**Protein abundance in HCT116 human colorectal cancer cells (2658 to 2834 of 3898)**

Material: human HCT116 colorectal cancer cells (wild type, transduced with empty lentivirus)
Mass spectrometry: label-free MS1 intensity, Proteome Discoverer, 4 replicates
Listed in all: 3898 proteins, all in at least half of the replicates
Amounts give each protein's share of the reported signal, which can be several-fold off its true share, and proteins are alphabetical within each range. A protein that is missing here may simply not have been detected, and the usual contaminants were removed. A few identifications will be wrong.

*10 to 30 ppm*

| Gene | Description |
| --- | --- |
| AAAS | Aladin |
| AAMP | Angio-associated migratory cell protein |
| ABHD14A-ACY1 | ABHD14A-ACY1 readthrough |
| ACSF3 | Malonate--CoA ligase ACSF3, mitochondrial |
| ADAM9 | Disintegrin and metalloproteinase domain-containing protein 9 |
| ADD3 | Gamma-adducin |
| AK3 | GTP:AMP phosphotransferase AK3, mitochondrial |
| ANKFY1 | Rabankyrin-5 |
| ANKRD17 | Ankyrin repeat domain-containing protein 17 |
| ARHGAP4 | Rho GTPase-activating protein 4 |
| ARL2 | ADP-ribosylation factor-like protein 2 |
| ASRGL1 | Isoaspartyl peptidase/L-asparaginase |
| ATL2 | Atlastin-2 |
| ATP5J2-PTCD1 | ATP5MF-PTCD1 readthrough |
| ATP6V0A1 | V-type proton ATPase 116 kDa subunit a 1 |
| ATP6V1D | V-type proton ATPase subunit D |
| BIN1 | Myc box-dependent-interacting protein 1 |
| BIRC6 | Dual E2 ubiquitin-conjugating enzyme/E3 ubiquitin-protein ligase BIRC6 |
| BROX | BRO1 domain-containing protein BROX |
| CA13 | Carbonic anhydrase 13 |
| CALB2 | Calretinin |
| CCNK | Cyclin-K |
| CDC42BPB | Serine/threonine-protein kinase MRCK beta |
| CFDP1 | Craniofacial development protein 1 |
| CHURC1 | Protein Churchill |
| CLU | Clusterin |
| COMMD3-BMI1 | COMMD3-BMI1 readthrough |
| COX15 | Heme A synthase COX15 |
| CPT2 | Carnitine O-palmitoyltransferase 2, mitochondrial |
| CRIP2 | Cysteine-rich protein 2 |
| CTNNA2 | Catenin alpha-2 |
| CTSC | Dipeptidyl peptidase 1 |
| CTU1 | Cytoplasmic tRNA 2-thiolation protein 1 |
| DDX55 | ATP-dependent RNA helicase DDX55 |
| DGLUCY | D-glutamate cyclase, mitochondrial |
| DHCR24 | Delta(24)-sterol reductase |
| DHCR7 | 7-dehydrocholesterol reductase |
| DHRS1 | Dehydrogenase/reductase SDR family member 1 |
| DHX8 | ATP-dependent RNA helicase DHX8 |
| DIP2B | Disco-interacting protein 2 homolog B |
| DNAJC13 | DnaJ homolog subfamily C member 13 |
| EFL1 | Elongation factor-like GTPase 1 |
| EIPR1 | EARP and GARP complex-interacting protein 1 |
| ELMO3 | Engulfment and cell motility protein 3 |
| EPN1 | Epsin-1 |
| ERAL1 | GTPase Era, mitochondrial |
| ERC1 | ELKS/Rab6-interacting/CAST family member 1 |
| EXOSC4 | Exosome complex component RRP41 |
| FAM114A1 | Protein NOXP20 |
| FLAD1 | FAD synthase |
| FLOT2 | Flotillin-2 |
| FN3KRP | Ketosamine-3-kinase |
| GNA13 | Guanine nucleotide-binding protein subunit alpha-13 |
| GTPBP1 | GTP-binding protein 1 |
| HAGH | Hydroxyacylglutathione hydrolase, mitochondrial |
| HAUS6 | HAUS augmin-like complex subunit 6 |
| HLA-B | HLA class I histocompatibility antigen, B alpha chain |
| HSD17B8 | (3R)-3-hydroxyacyl-CoA dehydrogenase |
| IMPACT | Protein IMPACT |
| INTS2 | Integrator complex subunit 2 |
| INTS4 | Integrator complex subunit 4 |
| IRGQ | Immunity-related GTPase family Q protein |
| KEAP1 | Kelch-like ECH-associated protein 1 |
| KGD4 | Alpha-ketoglutarate dehydrogenase component 4 |
| KIF2A | Kinesin-like protein KIF2A |
| KLHDC4 | Kelch domain-containing protein 4 |
| LAMC1 | Laminin subunit gamma-1 |
| LAMP2 | Lysosome-associated membrane glycoprotein 2 |
| LEO1 | RNA polymerase-associated protein LEO1 |
| LPCAT3 | Lysophospholipid acyltransferase 5 |
| LRSAM1 | E3 ubiquitin-protein ligase LRSAM1 |
| LSR | Lipolysis-stimulated lipoprotein receptor |
| LYN | Tyrosine-protein kinase Lyn |
| LYRM7 | Complex III assembly factor LYRM7 |
| MED4 | Mediator of RNA polymerase II transcription subunit 4 |
| MFN2 | Mitofusin-2 |
| MIX23 | Protein MIX23 |
| MRM3 | rRNA methyltransferase 3, mitochondrial |
| MRPL14 | Large ribosomal subunit protein uL14m |
| MRPL27 | Large ribosomal subunit protein bL27m |
| MRPL50 | Large ribosomal subunit protein mL50 |
| MVB12A | Multivesicular body subunit 12A |
| MYL9 | Myosin regulatory light polypeptide 9 |
| NAPG | Gamma-soluble NSF attachment protein |
| NDUFA12 | NADH dehydrogenase [ubiquinone] 1 alpha subcomplex subunit 12 |
| NDUFAF4 | NADH dehydrogenase [ubiquinone] 1 alpha subcomplex assembly factor 4 |
| NDUFC2 | NADH dehydrogenase [ubiquinone] 1 subunit C2 |
| NFIC | Nuclear factor 1 C-type |
| NME3 | Nucleoside diphosphate kinase 3 |
| NPTN | Neuroplastin |
| NR2C2AP | Nuclear receptor 2C2-associated protein |
| NUBP1 | Cytosolic Fe-S cluster assembly factor NUBP1 |
| ODC1 | Ornithine decarboxylase |
| OGT | UDP-N-acetylglucosamine--peptide N-acetylglucosaminyltransferase 110 kDa subunit |
| ORC3 | Origin recognition complex subunit 3 |
| PALD1 | Paladin |
| PARD3 | Partitioning defective 3 homolog |
| PAWR | PRKC apoptosis WT1 regulator protein |
| PHF3 | PHD finger protein 3 |
| PHRF1 | PHD and RING finger domain-containing protein 1 |
| PINX1 | PIN2/TERF1-interacting telomerase inhibitor 1 |
| PIP4K2A | Phosphatidylinositol 5-phosphate 4-kinase type-2 alpha |
| PLK1 | Serine/threonine-protein kinase PLK1 |
| PLOD3 | Multifunctional procollagen lysine hydroxylase and glycosyltransferase LH3 |
| PMVK | Phosphomevalonate kinase |
| PODXL | Podocalyxin |
| POLR2G | DNA-directed RNA polymerase II subunit RPB7 |
| POM121C | Nuclear envelope pore membrane protein POM 121C |
| PPP1R10 | Serine/threonine-protein phosphatase 1 regulatory subunit 10 |
| PPP1R13L | RelA-associated inhibitor |
| PPP6R2 | Serine/threonine-protein phosphatase 6 regulatory subunit 2 |
| PRKAG1 | 5'-AMP-activated protein kinase subunit gamma-1 |
| PRKCA | Protein kinase C alpha type |
| PRKRA | Interferon-inducible double-stranded RNA-dependent protein kinase activator A |
| PRPF18 | Pre-mRNA-splicing factor 18 |
| PSME3IP1 | PSME3-interacting protein |
| PSMG3 | Proteasome assembly chaperone 3 |
| PTPN6 | Tyrosine-protein phosphatase non-receptor type 6 |
| RAB11FIP1 | Rab11 family-interacting protein 1 |
| RAB3GAP2 | Rab3 GTPase-activating protein non-catalytic subunit |
| RAB9A | Ras-related protein Rab-9A |
| RBBP5 | Retinoblastoma-binding protein 5 |
| RBM19 | Probable RNA-binding protein 19 |
| RBM34 | RNA-binding protein 34 |
| RDH11 | Retinol dehydrogenase 11 |
| REEP4 | Receptor expression-enhancing protein 4 |
| RETSAT | All-trans-retinol 13,14-reductase |
| RPUSD2 | Pseudouridylate synthase RPUSD2 |
| RRP36 | Ribosomal RNA processing protein 36 homolog |
| RTKN | Rhotekin |
| SACM1L | Phosphatidylinositol-3-phosphatase SAC1 |
| SCAF4 | SR-related and CTD-associated factor 4 |
| SCAMP3 | Secretory carrier-associated membrane protein 3 |
| SDF2L1 | Stromal cell-derived factor 2-like protein 1 |
| SEC14L2 | SEC14-like protein 2 |
| SEC24A | Protein transport protein Sec24A |
| SEC24B | Protein transport protein Sec24B |
| SEC63 | Translocation protein SEC63 homolog |
| SEPTIN6 | Septin-6 |
| SERPINF1 | Pigment epithelium-derived factor |
| SETD3 | Actin-histidine N-methyltransferase |
| SHC1 | SHC-transforming protein 1 |
| SLC25A4 | ADP/ATP translocase 1 |
| SLC4A7 | Sodium bicarbonate cotransporter 3 |
| SMPDL3B | Acid sphingomyelinase-like phosphodiesterase 3b |
| SNTB2 | Beta-2-syntrophin |
| SPG21 | Maspardin |
| SRGAP1 | SLIT-ROBO Rho GTPase-activating protein 1 |
| SRSF9 | Serine/arginine-rich splicing factor 9 |
| SUOX | Sulfite oxidase, mitochondrial |
| SURF6 | Surfeit locus protein 6 |
| SUZ12 | Polycomb protein SUZ12 |
| TAOK1 | Serine/threonine-protein kinase TAO1 |
| TELO2 | Telomere length regulation protein TEL2 homolog |
| TEX10 | Testis-expressed protein 10 |
| TFCP2 | Alpha-globin transcription factor CP2 |
| TMA16 | Translation machinery-associated protein 16 |
| TMEM33 | Transmembrane protein 33 |
| TMEM87A | Transmembrane protein 87A |
| TOM1L1 | TOM1-like protein 1 |
| TRA2A | Transformer-2 protein homolog alpha |
| TRANK1 | TPR and ankyrin repeat-containing protein 1 |
| TRIM32 | E3 ubiquitin-protein ligase TRIM32 |
| TRIM33 | E3 ubiquitin-protein ligase TRIM33 |
| UBE4A | Ubiquitin conjugation factor E4 A |
| UBE4B | Ubiquitin conjugation factor E4 B |
| UBFD1 | Ubiquitin domain-containing protein UBFD1 |
| UBQLN4 | Ubiquilin-4 |
| UBR1 | E3 ubiquitin-protein ligase UBR1 |
| UNC119B | Protein unc-119 homolog B |
| VAC14 | Protein VAC14 homolog |
| VAMP8 | Vesicle-associated membrane protein 8 |
| WASL | Actin nucleation-promoting factor WASL |
| ZCCHC8 | Zinc finger CCHC domain-containing protein 8 |
| ZNF185 | Zinc finger protein 185 |
| ZNF24 | Zinc finger protein 24 |
| ZNF384 | Zinc finger protein 384 |